== Saccharomyces cerevisiae Multiprotein-bridging factor 1 (MBF1) ==

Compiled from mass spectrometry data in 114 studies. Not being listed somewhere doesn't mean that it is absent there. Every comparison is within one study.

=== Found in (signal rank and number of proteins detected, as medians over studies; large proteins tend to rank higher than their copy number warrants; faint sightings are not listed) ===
- cultured cells	no. 260 of 2800 (94 studies, middle half 180 to 390)
- colonies	no. 280 of 2500 (1 study)
- meiotic cells	no. 320 of 2600 (1 study)
- yeast bread (Triticum aestivum with Saccharomyces cerevisiae)	no. 640 of 1400 (1 study)

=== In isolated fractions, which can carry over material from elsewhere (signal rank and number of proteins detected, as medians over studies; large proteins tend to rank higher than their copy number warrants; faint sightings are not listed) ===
- cultured cells, crude membranes	no. 48 of 3500 (1 study)
- cultured cells, 78,000 g pellet	no. 110 of 2800 (1 study)
- cultured cells, 24,000 g pellet	no. 130 of 3400 (1 study)
- cultured cells, 12,000 g pellet	no. 150 of 3600 (1 study)
- cultured cells, polysome fraction F2 (disomes)	no. 98 of 920 (1 study)
- cultured cells, insoluble fraction	no. 180 of 3000 (2 studies, 140 to 230)
- cultured cells, polysome fraction F4	no. 110 of 810 (1 study)
- cultured cells, polysome fraction F3	no. 110 of 840 (1 study)
- cultured cells, heavy polysome fraction F5	no. 100 of 680 (1 study)
- cultured cells, 6,000 g pellet	no. 260 of 4000 (1 study)
- cultured cells, 1,000 g pellet	no. 250 of 3900 (1 study)
- cultured cells, 3,000 g pellet	no. 300 of 3900 (1 study)
- cultured cells, mitochondria	no. 290 of 3000 (3 studies, 260 to 310)
- cultured cells, cytosol	no. 270 of 2600 (1 study)
- cultured cells, size-exclusion fraction 5 (high molecular weight)	no. 140 of 610 (1 study)
- cultured cells, soluble fraction	no. 240 of 1800 (3 studies, 240 to 440)
- cultured cells, size-exclusion fraction 6 (high molecular weight)	no. 140 of 580 (1 study)
- cultured cells, monosome fraction F1	no. 190 of 1000 (1 study)
- cultured cells, nucleus	no. 350 of 3400 (2 studies, 210 to 500)
- cultured cells, chromatin	no. 450 of 4300 (2 studies, 240 to 650)
- cultured cells, ribosomes	no. 530 of 1900 (1 study)

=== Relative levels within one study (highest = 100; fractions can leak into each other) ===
- fractions of cultured cells: crude membranes 100, whole 43, ER membranes, Rtn1 immunoisolation 21, carbonate-washed membranes 4
- fractions of cultured cells: 30 kDa filter retentate 100, 50 kDa filter retentate 62, 100 kDa filter retentate 36
- fractions of cultured cells: 78,000 g pellet 100, 24,000 g pellet 64, 12,000 g pellet 40, 1,000 g pellet 34, down to cytosol 26

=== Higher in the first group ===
- 42 °C for 30 min vs 25 °C [Saccharomyces cerevisiae cultures (total lysate)]: 9.6-fold (n=3)
- 37 °C for 60 min vs 25 °C, wild type [Saccharomyces cerevisiae cells]: 2.5-fold (n=3)
- 42 °C for 60 min vs 25 °C, wild type [Saccharomyces cerevisiae cells]: 3.1-fold (n=3)
- spe1 deletion vs wild type, both under 6 h nitrogen starvation [Saccharomyces cerevisiae BY4741 yeast cells]: 1.9-fold (n=4)
- 41°C for 4 h vs 25°C, in wild-type [Saccharomyces cerevisiae BY4741 cells grown in YPD]: 1.5-fold (n=3)
- tif51A-3 eIF5A mutant vs wild-type, both at 25°C [Saccharomyces cerevisiae BY4741 cells grown in YPD]: 2.2-fold (n=3)
- heat stress (39 C) vs unstressed [formaldehyde cross-linked total lysate (low-speed clarified) of Saccharomyces cerevisiae cells expressing Myc-tagged Tpk3]: 1.6-fold (n=3)
- heat stress (39 C) vs unstressed, supernatant fraction [high-speed sedimentation fractions of cross-linked lysate of Saccharomyces cerevisiae cells expressing Myc-tagged Tpk3]: 2-fold (n=3)
- prior heat shock vs no heat shock, 1 h glucose starvation [haploid Saccharomyces cerevisiae cells grown in SCD medium]: 2.7-fold (n=4)
- prior heat shock vs no heat shock, 1 h glucose starvation with antimycin A [haploid Saccharomyces cerevisiae cells grown in SCD medium]: 1.9-fold (n=4)
- 37 °C vs 23 °C in wild type [mitochondria isolated from Saccharomyces cerevisiae YPH499 cells]: 2.3-fold (n=4)

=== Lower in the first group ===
- Zeocin vs untreated, in wild-type cells [chromatin fraction of alpha-factor G1-arrested Saccharomyces cerevisiae cells]: 1.3-fold (n=3)
- Zeocin vs untreated, in arp8 deletion cells [whole-cell extract of alpha-factor G1-arrested Saccharomyces cerevisiae cells]: 1.3-fold (n=3)
- 42 °C for 60 min vs 25 °C, Hsf1-depleted Msn2/4-deleted cells [Saccharomyces cerevisiae cells]: 2.3-fold (n=3)
- Hsf1 depletion with Msn2/Msn4 deletion vs wild type, at 37 °C for 60 min [Saccharomyces cerevisiae cells]: 3.9-fold (n=3)
- Hsf1 depletion with Msn2/Msn4 deletion vs wild type, at 42 °C for 60 min [Saccharomyces cerevisiae cells]: 3.2-fold (n=3)
- Hsf1 depletion with Msn2/Msn4 deletion vs control strain, at 37 °C for 30 min [Saccharomyces cerevisiae anchor-away strain cells]: 2.2-fold (n=3)
- Hsf1 depletion with Msn2/Msn4 deletion vs control strain, at 42 °C for 30 min [Saccharomyces cerevisiae anchor-away strain cells]: 2.1-fold (n=3)
- desiccated and rehydrated soluble fraction vs total lysate [clarified lysate of Saccharomyces cerevisiae BY4742 cells from log-phase culture]: 1.6-fold (n=3)

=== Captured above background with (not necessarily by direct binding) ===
- TurboID-V5-Rts3 vs TurboID-V5-Envy [streptavidin pull-downs from biotin-labelled Saccharomyces cerevisiae cells treated with rapamycin (200 ng/ml, 30 min)]: 2.7-fold (n=3)
- TurboID-V5-Rts3 vs NLS-TurboID-V5-Envy [streptavidin pull-downs from biotin-labelled Saccharomyces cerevisiae cells treated with rapamycin (200 ng/ml, 30 min)]: 2.3-fold (n=3)

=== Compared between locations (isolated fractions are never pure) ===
- Elo3-isolated ER membranes vs whole cell lysate [Saccharomyces cerevisiae cells expressing Elo3 bait grown in SCD complete medium]: 3.6-fold lower (n=3)
- Rtn1-isolated ER membranes vs whole cell lysate [Saccharomyces cerevisiae cells expressing Rtn1 bait grown in SCD complete medium]: 3.8-fold lower (n=3)

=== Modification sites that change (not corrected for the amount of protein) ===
- S12 phosphorylation (O14467): rapamycin for 1 h vs untreated, in npr1 deletion cells [Saccharomyces cerevisiae cells grown in synthetic dextrose complete medium]: 1.6-fold lower (n=3)
- S143 phosphorylation (O14467): rapamycin for 1 h vs untreated, in npr1 deletion cells [Saccharomyces cerevisiae cells grown in synthetic dextrose complete medium]: 1.6-fold higher (n=3)
- S143 phosphorylation (O14467): heat shock vs exponential growth, both untreated [Saccharomyces cerevisiae cells grown in SD medium]: 3-fold higher (n=3)
- S143 phosphorylation (O14467): starvation vs exponential growth [Saccharomyces cerevisiae BY4741 cells]: 3.7-fold lower (n=2)
- S19 phosphorylation (O14467): nitrogen starvation vs exponential growth, wild type [Saccharomyces cerevisiae wild-type cells grown in synthetic dextrose complete medium]: 6.3-fold higher (n=6)
- S28 phosphorylation (O14467): nocodazole mitotic arrest (90 min) vs early S-phase (30 min) after release from G1 [W303 Saccharomyces cerevisiae cells synchronized in G1 with alpha factor and released]: 1.4-fold higher (n=3)
- S28 phosphorylation (O14467): nitrogen starvation vs exponential growth, wild type [Saccharomyces cerevisiae wild-type cells grown in synthetic dextrose complete medium]: 1.5-fold lower (n=6)
- S28 phosphorylation (O14467): starvation vs exponential growth [Saccharomyces cerevisiae BY4741 cells]: 5.8-fold higher (n=2)
- S50 phosphorylation (O14467): nitrogen starvation vs exponential growth, wild type [Saccharomyces cerevisiae wild-type cells grown in synthetic dextrose complete medium]: 1.5-fold lower (n=6)
- T51 phosphorylation (O14467): nocodazole mitotic arrest (90 min) vs early S-phase (30 min) after release from G1 [W303 Saccharomyces cerevisiae cells synchronized in G1 with alpha factor and released]: 1.4-fold higher (n=3)
- T8 phosphorylation (O14467): rapamycin for 1 h vs untreated, in npr1 deletion cells [Saccharomyces cerevisiae cells grown in synthetic dextrose complete medium]: 1.5-fold higher (n=3)